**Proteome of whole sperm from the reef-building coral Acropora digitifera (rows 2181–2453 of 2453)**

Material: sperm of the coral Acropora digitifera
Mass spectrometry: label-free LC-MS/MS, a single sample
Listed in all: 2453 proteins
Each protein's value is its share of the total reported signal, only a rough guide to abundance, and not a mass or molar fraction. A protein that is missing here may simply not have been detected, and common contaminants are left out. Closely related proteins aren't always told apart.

XP_015763600.1 (ral GTPase-activating protein subunit beta-like, partial): 3.3 ppm
XP_015770471.1 (tubulin gamma-1 chain isoform X2): 3.3 ppm
XP_015770470.1 (tubulin gamma-1 chain isoform X1): 3.3 ppm
XP_015753042.1 (uncharacterized protein LOC107332816): 3.2 ppm
XP_015759467.1 (NHL repeat-containing protein 2-like): 3.2 ppm
XP_015775649.1 (neuronal calcium sensor 1-like): 3.2 ppm
XP_015773536.1 (SNF-related serine/threonine-protein kinase-like): 3.2 ppm
XP_015770644.1 (uncharacterized protein LOC107349061): 3.2 ppm
XP_015774349.1 (uncharacterized protein LOC107352540): 3.2 ppm
XP_015774792.1 (uncharacterized protein C1orf101-like isoform X2): 3.2 ppm
XP_015753931.1 (LOW QUALITY PROTEIN: 5'-nucleotidase domain-containing protein 3-like): 3.2 ppm
XP_015753957.1 (uncharacterized protein LOC107333641): 3.2 ppm
XP_015763293.1 (ras-related protein Rab-43-like): 3.2 ppm
XP_015761001.1 (uncharacterized protein LOC107340156): 3.2 ppm
XP_015755100.1 (saccharopine dehydrogenase-like oxidoreductase): 3.1 ppm
XP_015748370.1 (vacuolar protein sorting-associated protein 28 homolog): 3.1 ppm
XP_015757749.1 (vacuolar protein sorting-associated protein 28 homolog): 3.1 ppm
XP_015771551.1 (transmembrane emp24 domain-containing protein 4-like): 3.1 ppm
XP_015753485.1 (phospholysine phosphohistidine inorganic pyrophosphate phosphatase-like): 3 ppm
XP_015764665.1 (WD repeat-containing protein WRAP73-like): 3 ppm
XP_015754369.1 (ras-related protein Rab-10-like): 3 ppm
XP_015766355.1 (proprotein convertase subtilisin/kexin type 5-like): 3 ppm
XP_015769683.1 (maestro heat-like repeat-containing protein family member 1 isoform X2): 3 ppm
XP_015769682.1 (maestro heat-like repeat-containing protein family member 1 isoform X1): 3 ppm
XP_015762522.1 (actin): 3 ppm
XP_015751321.1 (uncharacterized protein LOC107331263): 3 ppm
XP_015764425.1 (hypoxanthine-guanine phosphoribosyltransferase-like): 2.9 ppm
XP_015758367.1 (hypoxanthine-guanine phosphoribosyltransferase-like): 2.9 ppm
XP_015754792.1 (uncharacterized protein LOC107334376, partial): 2.9 ppm
XP_015761408.1 (STE20-related kinase adapter protein alpha-like isoform X1): 2.9 ppm
XP_015761409.1 (STE20-related kinase adapter protein alpha-like isoform X2): 2.9 ppm
XP_015761407.1 (STE20-related kinase adapter protein alpha-like isoform X1): 2.9 ppm
XP_015759751.1 (tropomodulin-3-like): 2.9 ppm
XP_015766951.1 (TP53-regulating kinase-like): 2.9 ppm
XP_015771185.1 (serine/threonine-protein kinase 38-like): 2.8 ppm
XP_015748698.1 (uncharacterized methyltransferase Mb3374-like): 2.8 ppm
XP_015753163.1 (uncharacterized protein C05D11.1-like): 2.8 ppm
XP_015775809.1 (cubilin-like): 2.8 ppm
XP_015754953.1 (microtubule-associated protein RP/EB family member 1-like): 2.8 ppm
XP_015763603.1 (importin subunit beta-1-like isoform X1): 2.7 ppm
XP_015763374.1 (retinol dehydrogenase 14-like): 2.7 ppm
XP_015758861.1 (3-hydroxyisobutyrate dehydrogenase, mitochondrial-like isoform X2): 2.7 ppm
XP_015758860.1 (3-hydroxyisobutyrate dehydrogenase, mitochondrial-like isoform X1): 2.7 ppm
XP_015765121.1 (cell division control protein 42 homolog isoform X2): 2.7 ppm
XP_015773816.1 (kinesin-associated protein 3-like): 2.7 ppm
XP_015779857.1 (phosphoenolpyruvate carboxykinase, cytosolic): 2.7 ppm
XP_015762816.1 (serine/threonine-protein phosphatase 4 regulatory subunit 4-like): 2.7 ppm
XP_015780349.1 (MORN repeat-containing protein 4-like isoform X2): 2.7 ppm
XP_015780348.1 (radial spoke head 1 homolog isoform X1): 2.7 ppm
XP_015772230.1 (ubiquitin-conjugating enzyme E2 Z-like): 2.7 ppm
XP_015767179.1 (tether containing UBX domain for GLUT4-like): 2.7 ppm
XP_015756667.1 (uncharacterized protein LOC107336119): 2.7 ppm
XP_015752089.1 (2-acylglycerol O-acyltransferase 1-like): 2.7 ppm
XP_015770328.1 (Golgi apparatus protein 1-like): 2.6 ppm
XP_015779945.1 (mitochondrial genome maintenance protein MGM101-like): 2.6 ppm
XP_015769014.1 (probable ubiquitin carboxyl-terminal hydrolase FAF-X, partial): 2.6 ppm
XP_015758339.1 (TALPID3 protein-like): 2.6 ppm
XP_015779170.1 (calmodulin-like): 2.6 ppm
XP_015771147.1 (mimitin, mitochondrial-like): 2.6 ppm
XP_015779983.1 (mimitin, mitochondrial-like): 2.6 ppm
XP_015759494.1 (short-chain dehydrogenase/reductase family 9C member 7-like isoform X2): 2.6 ppm
XP_015754263.1 (transmembrane protein 177-like): 2.6 ppm
XP_015775469.1 (uncharacterized protein LOC107353645): 2.5 ppm
XP_015766322.1 (gelsolin-like protein 1): 2.5 ppm
XP_015769753.1 (alpha-aminoadipic semialdehyde dehydrogenase-like): 2.5 ppm
XP_015777308.1 (nuclear pore complex protein Nup155-like): 2.5 ppm
XP_015770207.1 (uncharacterized protein LOC107348672): 2.5 ppm
XP_015755295.1 (protein arginine N-methyltransferase 1-like): 2.5 ppm
XP_015758620.1 (mitotic checkpoint protein BUB3-like): 2.5 ppm
XP_015765805.1 (sarcosine dehydrogenase, mitochondrial-like): 2.5 ppm
XP_015768972.1 (decapping and exoribonuclease protein-like): 2.4 ppm
XP_015772294.1 (uncharacterized protein LOC107350571): 2.4 ppm
XP_015759692.1 (LOW QUALITY PROTEIN: histone-arginine methyltransferase CARMER-like): 2.4 ppm
XP_015766438.1 (uncharacterized protein LOC107345249): 2.4 ppm
XP_015774307.1 (uncharacterized aarF domain-containing protein kinase 1-like): 2.4 ppm
XP_015759876.1 (ubiquitin carboxyl-terminal hydrolase 5-like): 2.3 ppm
XP_015774632.1 (S-adenosylmethionine mitochondrial carrier protein-like): 2.3 ppm
XP_015749085.1 (guanylate kinase-like): 2.3 ppm
XP_015750183.1 (spermatogenesis-associated protein 20-like, partial): 2.3 ppm
XP_015778158.1 (ethanolamine-phosphate phospho-lyase-like): 2.3 ppm
XP_015776709.1 (ankyrin repeat domain-containing protein 13D-like): 2.3 ppm
XP_015764342.1 (importin subunit alpha-4-like): 2.3 ppm
XP_015758662.1 (unconventional myosin-Ie-like isoform X2): 2.3 ppm
XP_015758661.1 (unconventional myosin-Ie-like isoform X1): 2.3 ppm
XP_015777772.1 (uncharacterized protein LOC107355709): 2.3 ppm
XP_015770655.1 (E3 ubiquitin-protein ligase KCMF1-like): 2.2 ppm
XP_015753846.1 (WD repeat-containing protein 48-like, partial): 2.2 ppm
XP_015775077.1 (WD repeat-containing protein 48-like): 2.2 ppm
XP_015765232.1 (threonine--tRNA ligase, cytoplasmic-like): 2.2 ppm
XP_015778231.1 (uncharacterized protein LOC107356102): 2.2 ppm
XP_015751365.1 (uncharacterized protein LOC107331306): 2.2 ppm
XP_015774126.1 (eukaryotic translation initiation factor 6-like): 2.2 ppm
XP_015773658.1 (aspartate--tRNA ligase, cytoplasmic-like): 2.2 ppm
XP_015771636.1 (uncharacterized protein LOC107349951): 2.2 ppm
XP_015761302.1 (endoplasmic reticulum resident protein 44-like): 2.1 ppm
XP_015770926.1 (uncharacterized protein LOC107349309 isoform X4): 2.1 ppm
XP_015770925.1 (uncharacterized protein LOC107349309 isoform X3): 2.1 ppm
XP_015770924.1 (uncharacterized protein LOC107349309 isoform X2): 2.1 ppm
XP_015770923.1 (uncharacterized protein LOC107349309 isoform X1): 2.1 ppm
XP_015753947.1 (centrosomal protein of 120 kDa-like): 2.1 ppm
XP_015756154.1 (protein rogdi homolog): 2.1 ppm
XP_015759896.1 (LOW QUALITY PROTEIN: prostamide/prostaglandin F synthase-like): 2.1 ppm
XP_015759601.1 (uncharacterized protein LOC107338863): 2.1 ppm
XP_015773784.1 (glycine N-methyltransferase-like): 2 ppm
XP_015750489.1 (nuclear pore complex protein Nup160-like, partial): 2 ppm
XP_015753008.1 (nuclear pore complex protein Nup98-Nup96-like): 2 ppm
XP_015760757.1 (protein furry homolog-like): 2 ppm
XP_015755662.1 (cytochrome c oxidase assembly factor 7-like isoform X2): 2 ppm
XP_015752772.1 (uncharacterized protein LOC107332547, partial): 1.9 ppm
XP_015747261.1 (metal transporter CNNM4-like): 1.9 ppm
XP_015771359.1 (LOW QUALITY PROTEIN: protein DD3-3-like): 1.9 ppm
XP_015766270.1 (probable steroid-binding protein 3): 1.9 ppm
XP_015779912.1 (coiled-coil domain-containing protein 78-like, partial): 1.9 ppm
XP_015748762.1 (centrosomal protein of 63 kDa-like): 1.9 ppm
XP_015758833.1 (spore coat protein YeeK-like): 1.9 ppm
XP_015772290.1 (uncharacterized protein LOC107350568): 1.9 ppm
XP_015765990.1 (glycerate kinase-like isoform X1): 1.9 ppm
XP_015765991.1 (glycerate kinase-like isoform X2): 1.9 ppm
XP_015756791.1 (tumor susceptibility gene 101 protein-like isoform X1): 1.9 ppm
XP_015750707.1 (tumor susceptibility gene 101 protein-like): 1.9 ppm
XP_015756792.1 (tumor susceptibility gene 101 protein-like isoform X2): 1.9 ppm
XP_015755580.1 (multidrug resistance-associated protein 4-like): 1.8 ppm
XP_015778615.1 (amine oxidase [flavin-containing]-like): 1.8 ppm
XP_015755380.1 (rho GTPase-activating protein 8-like): 1.8 ppm
XP_015752795.1 (guanylate kinase-like isoform X1): 1.8 ppm
XP_015752796.1 (guanylate kinase-like isoform X2): 1.8 ppm
XP_015764692.1 (WD repeat-containing protein 20-like isoform X1): 1.8 ppm
XP_015764693.1 (WD repeat-containing protein 20-like isoform X2): 1.8 ppm
XP_015752122.1 (serine/threonine-protein phosphatase 6 regulatory ankyrin repeat subunit A-like): 1.8 ppm
XP_015776178.1 (transcriptional activator protein Pur-alpha-like): 1.8 ppm
XP_015760238.1 (uncharacterized protein LOC107339465 isoform X1): 1.8 ppm
XP_015760239.1 (uncharacterized protein LOC107339465 isoform X2): 1.8 ppm
XP_015768609.1 (SUMO-conjugating enzyme UBC9-B-like): 1.8 ppm
XP_015750793.1 (uncharacterized protein LOC107330741, partial): 1.7 ppm
XP_015775510.1 (protein YIPF1-like, partial): 1.7 ppm
XP_015775997.1 (protein YIPF1-like isoform X1): 1.7 ppm
XP_015775998.1 (protein YIPF1-like isoform X1): 1.7 ppm
XP_015775999.1 (protein YIPF1-like isoform X2): 1.7 ppm
XP_015776964.1 (STIP1 homology and U box-containing protein 1-like): 1.7 ppm
XP_015763367.1 (arrestin domain-containing protein A-like): 1.7 ppm
XP_015764710.1 (universal stress protein A-like protein): 1.7 ppm
XP_015774029.1 (uncharacterized protein LOC107352207): 1.7 ppm
XP_015766456.1 (nicastrin-like): 1.7 ppm
XP_015756030.1 (LOW QUALITY PROTEIN: transmembrane protein 245-like): 1.7 ppm
XP_015778281.1 (probable ATP-dependent RNA helicase DDX4, partial): 1.6 ppm
XP_015759723.1 (uncharacterized protein LOC107338994): 1.6 ppm
XP_015774250.1 (IQ motif-containing protein H-like isoform X1): 1.6 ppm
XP_015774251.1 (IQ motif-containing protein H-like isoform X2): 1.6 ppm
XP_015767516.1 (E3 ubiquitin-protein ligase pellino homolog 2-like): 1.6 ppm
XP_015758819.1 (E3 ubiquitin-protein ligase pellino homolog 2-like): 1.6 ppm
XP_015760962.1 (transketolase-like protein 2): 1.6 ppm
XP_015764932.1 (serine/arginine repetitive matrix protein 2-like): 1.6 ppm
XP_015763650.1 (COP9 signalosome complex subunit 3-like): 1.6 ppm
XP_015770533.1 (vacuolar protein sorting-associated protein 37B-like): 1.6 ppm
XP_015780931.1 (malonyl-CoA-acyl carrier protein transacylase, mitochondrial-like): 1.6 ppm
XP_015754136.1 (1,4-alpha-glucan-branching enzyme-like isoform X4): 1.5 ppm
XP_015754135.1 (1,4-alpha-glucan-branching enzyme-like isoform X3): 1.5 ppm
XP_015754132.1 (1,4-alpha-glucan-branching enzyme-like isoform X1): 1.5 ppm
XP_015754133.1 (1,4-alpha-glucan-branching enzyme-like isoform X1): 1.5 ppm
XP_015754134.1 (1,4-alpha-glucan-branching enzyme-like isoform X2): 1.5 ppm
XP_015768529.1 (transmembrane protein Tmp21-like): 1.5 ppm
XP_015747171.1 (myosin-9-like): 1.5 ppm
XP_015773739.1 (mitochondrial inner membrane protease ATP23 homolog): 1.5 ppm
XP_015773740.1 (mitochondrial inner membrane protease ATP23 homolog): 1.5 ppm
XP_015780142.1 (synaptophysin-like): 1.5 ppm
XP_015780143.1 (synaptophysin-like): 1.5 ppm
XP_015757724.1 (uncharacterized protein LOC107337117): 1.5 ppm
XP_015772262.1 (small ubiquitin-related modifier 1-B-like): 1.5 ppm
XP_015757788.1 (uncharacterized protein LOC107337185): 1.5 ppm
XP_015751084.1 (uncharacterized protein LOC107331068): 1.5 ppm
XP_015763604.1 (importin subunit beta-1-like isoform X2): 1.4 ppm
XP_015775645.1 (WAT1-related protein At5g45370-like): 1.4 ppm
XP_015770245.1 (peptidyl-prolyl cis-trans isomerase D-like): 1.4 ppm
XP_015770928.1 (histone deacetylase 11-like isoform X1): 1.4 ppm
XP_015770937.1 (histone deacetylase 11-like isoform X2): 1.4 ppm
XP_015747286.1 (eukaryotic translation initiation factor 4 gamma 1-like): 1.4 ppm
XP_015752939.1 (nuclear pore complex protein Nup98-Nup96-like): 1.4 ppm
XP_015771827.1 (uncharacterized protein LOC107350112): 1.4 ppm
XP_015771828.1 (uncharacterized protein LOC107350112): 1.4 ppm
XP_015771829.1 (uncharacterized protein LOC107350112): 1.4 ppm
XP_015761527.1 (uncharacterized protein LOC107340672 isoform X1): 1.4 ppm
XP_015761534.1 (uncharacterized protein LOC107340672 isoform X2): 1.4 ppm
XP_015761540.1 (uncharacterized protein LOC107340672 isoform X3): 1.4 ppm
XP_015764597.1 (hypoxia up-regulated protein 1-like): 1.3 ppm
XP_015769051.1 (phosphatidylglycerophosphatase and protein-tyrosine phosphatase 1-like isoform X2): 1.3 ppm
XP_015769050.1 (phosphatidylglycerophosphatase and protein-tyrosine phosphatase 1-like isoform X1): 1.3 ppm
XP_015779220.1 (lipoamide acyltransferase component of branched-chain alpha-keto acid dehydrogenase complex, mitochondrial-like): 1.3 ppm
XP_015761706.1 (1-acyl-sn-glycerol-3-phosphate acyltransferase epsilon-like): 1.3 ppm
XP_015780017.1 (presenilins-associated rhomboid-like protein, mitochondrial): 1.3 ppm
XP_015767308.1 (uncharacterized protein LOC107346054): 1.3 ppm
XP_015749268.1 (uncharacterized protein C5orf49 homolog): 1.3 ppm
XP_015750446.1 (uncharacterized protein C5orf49 homolog): 1.3 ppm
XP_015760552.1 (mitogen-activated protein kinase 14A-like): 1.3 ppm
XP_015775457.1 (glutaryl-CoA dehydrogenase, mitochondrial-like): 1.2 ppm
XP_015768444.1 (lisH domain-containing protein FOPNL-like isoform X1): 1.2 ppm
XP_015768445.1 (lisH domain-containing protein FOPNL-like isoform X2): 1.2 ppm
XP_015756618.1 (AMP deaminase 2-like isoform X1): 1.2 ppm
XP_015756619.1 (AMP deaminase 2-like isoform X2): 1.2 ppm
XP_015755441.1 (guanine nucleotide-binding protein subunit beta-2-like 1): 1.2 ppm
XP_015753155.1 (surfeit locus protein 1-like): 1.2 ppm
XP_015752526.1 (transportin-3-like): 1.1 ppm
XP_015761404.1 (uncharacterized protein LOC107340564): 1.1 ppm
XP_015759589.1 (lymphocyte antigen 6D-like): 1.1 ppm
XP_015759779.1 (inositol hexakisphosphate kinase 1-like): 1.1 ppm
XP_015752294.1 (LOW QUALITY PROTEIN: coiled-coil domain-containing protein 150-like): 1 ppm
XP_015750069.1 (trichohyalin-like): 1 ppm
XP_015756190.1 (uncharacterized protein LOC107335672): 1 ppm
XP_015763953.1 (survival motor neuron protein-like, partial): 1 ppm
XP_015780138.1 (exportin-T-like): 1 ppm
XP_015753847.1 (choline transporter-like protein 2): 0.99 ppm
XP_015767663.1 (glutathione S-transferase omega-1-like): 0.99 ppm
XP_015768607.1 (uncharacterized protein LOC107347224): 0.99 ppm
XP_015764134.1 (protein FAM185A-like isoform X1): 0.92 ppm
XP_015764135.1 (protein FAM185A-like isoform X2): 0.92 ppm
XP_015764136.1 (protein FAM185A-like isoform X3): 0.92 ppm
XP_015774580.1 (serine racemase-like): 0.91 ppm
XP_015776714.1 (serine racemase-like isoform X1): 0.91 ppm
XP_015768670.1 (ras-related protein Rab-27A-like): 0.9 ppm
XP_015779407.1 (uncharacterized protein LOC107357277): 0.9 ppm
XP_015750192.1 (charged multivesicular body protein 2a-like): 0.87 ppm
XP_015772120.1 (charged multivesicular body protein 2a-like): 0.87 ppm
XP_015762547.1 (hepatoma-derived growth factor-related protein 2-like): 0.87 ppm
XP_015774359.1 (gamma-butyrobetaine dioxygenase-like isoform X2): 0.86 ppm
XP_015774360.1 (gamma-butyrobetaine dioxygenase-like isoform X3): 0.86 ppm
XP_015774361.1 (gamma-butyrobetaine dioxygenase-like isoform X4): 0.86 ppm
XP_015774358.1 (gamma-butyrobetaine dioxygenase-like isoform X1): 0.86 ppm
XP_015749165.1 (LOW QUALITY PROTEIN: intraflagellar transport protein 172 homolog): 0.86 ppm
XP_015770010.1 (alpha-aminoadipic semialdehyde synthase, mitochondrial-like): 0.81 ppm
XP_015765974.1 (inositol 1,4,5-trisphosphate receptor type 1-like): 0.79 ppm
XP_015768962.1 (cytosolic endo-beta-N-acetylglucosaminidase-like): 0.78 ppm
XP_015762520.1 (uncharacterized protein LOC107341592): 0.77 ppm
XP_015778394.1 (uncharacterized protein LOC107356276): 0.74 ppm
XP_015760491.1 (uncharacterized protein LOC107339701): 0.74 ppm
XP_015772399.1 (uncharacterized protein LOC107350677): 0.74 ppm
XP_015752139.1 (autophagy-related protein 9A-like): 0.74 ppm
XP_015778052.1 (transmembrane protein 11-B, mitochondrial-like isoform X2): 0.71 ppm
XP_015778051.1 (transmembrane protein 11, mitochondrial-like isoform X1): 0.71 ppm
XP_015776402.1 (vacuolar protein sorting-associated protein 33A-like): 0.7 ppm
XP_015771274.1 (aldehyde dehydrogenase family 16 member A1-like): 0.7 ppm
XP_015753149.1 (uncharacterized protein LOC107332913): 0.69 ppm
XP_015748744.1 (bifunctional D-cysteine desulfhydrase/1-aminocyclopropane-1-carboxylate deaminase, mitochondrial-like): 0.69 ppm
XP_015778515.1 (exportin-6-like): 0.68 ppm
XP_015775713.1 (serine/arginine-rich splicing factor 10-like isoform X1): 0.66 ppm
XP_015775714.1 (serine/arginine-rich splicing factor 10-like isoform X2): 0.66 ppm
XP_015751317.1 (uncharacterized protein LOC107331259): 0.66 ppm
XP_015773777.1 (neutral alpha-glucosidase AB-like, partial): 0.64 ppm
XP_015758532.1 (putative aminopeptidase W07G4.4): 0.63 ppm
XP_015747456.1 (tubulin alpha-1 chain-like): 0.6 ppm
XP_015769035.1 (profilin-like): 0.59 ppm
XP_015768318.1 (coiled-coil domain-containing protein 150-like): 0.51 ppm
XP_015752533.1 (glutamate dehydrogenase 1, mitochondrial-like): 0.5 ppm
XP_015768992.1 (ATP-binding cassette sub-family A member 5-like isoform X1): 0.5 ppm
XP_015768993.1 (ATP-binding cassette sub-family A member 5-like isoform X2): 0.5 ppm
XP_015769636.1 (NAD-dependent protein deacetylase sirtuin-2-like isoform X2): 0.48 ppm
XP_015769637.1 (NAD-dependent protein deacetylase sirtuin-2-like isoform X2): 0.48 ppm
XP_015769634.1 (NAD-dependent protein deacetylase sirtuin-2-like isoform X1): 0.48 ppm
XP_015769635.1 (NAD-dependent protein deacetylase sirtuin-2-like isoform X1): 0.48 ppm
XP_015761662.1 (uncharacterized protein LOC107340806): 0.46 ppm
XP_015750593.1 (baculoviral IAP repeat-containing protein 6-like, partial): 0.46 ppm
XP_015763165.1 (LOW QUALITY PROTEIN: E3 ubiquitin-protein ligase HERC2-like): 0.45 ppm
XP_015748582.1 (serine/threonine-protein kinase mTOR-like, partial): 0.45 ppm
XP_015775887.1 (LOW QUALITY PROTEIN: dihydropyrimidine dehydrogenase): 0.44 ppm
XP_015757005.1 (cullin-1-like isoform X1): 0.43 ppm
XP_015757006.1 (cullin-1-like isoform X1): 0.43 ppm
XP_015757007.1 (cullin-1-like isoform X1): 0.43 ppm
XP_015772329.1 (KH domain-containing, RNA-binding, signal transduction-associated protein 3-like): 0.36 ppm
XP_015767139.1 (epimerase family protein SDR39U1-like): 0.34 ppm
XP_015750741.1 (cilia- and flagella-associated protein 221-like, partial): 0.24 ppm
XP_015757008.1 (cullin-1-like isoform X2): 0.22 ppm
XP_015758913.1 (ras-related protein Rab-1A-like isoform X2): 0.2 ppm
XP_015748866.1 (S-phase kinase-associated protein 1 isoform X1): 0.19 ppm
XP_015748867.1 (S-phase kinase-associated protein 1 isoform X2): 0.19 ppm
XP_015774403.1 (serine/threonine-protein kinase DCLK1-like): 0.19 ppm